## Compounds identified in pepper (Capsicum annuum) flowers by LC-MS/MS

Flowers were dissected from a pepper plant (Capsicum annuum) bought from a nursery. They were extracted with an ethyl acetate, methanol and water mixture and analysed by reverse-phase liquid chromatography with tandem mass spectrometry in positive ion mode. Compounds were named by matching their fragmentation spectra against reference libraries, so most detected metabolites remain unnamed.

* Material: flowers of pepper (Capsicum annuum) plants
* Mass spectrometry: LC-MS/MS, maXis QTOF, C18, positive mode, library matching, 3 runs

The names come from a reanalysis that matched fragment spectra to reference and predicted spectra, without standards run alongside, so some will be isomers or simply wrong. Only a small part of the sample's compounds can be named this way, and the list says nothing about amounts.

* Feruloylputrescine [seen in 3 of 3 runs]
* Tryptophan [seen in 3 of 3 runs]
* Coumaroylputrescine [seen in 2 of 3 runs]
* Diferuloylputrescine [seen in 2 of 3 runs]
* Feruloyltyramine [seen in 2 of 3 runs]

Besides tryptophan, the named compounds listed are hydroxycinnamic acid amides. These are feruloyl and coumaroyl conjugates of putrescine and tyramine, including a diferuloyl form. Such phenolamides are typical of flowers and pollen in the nightshade family.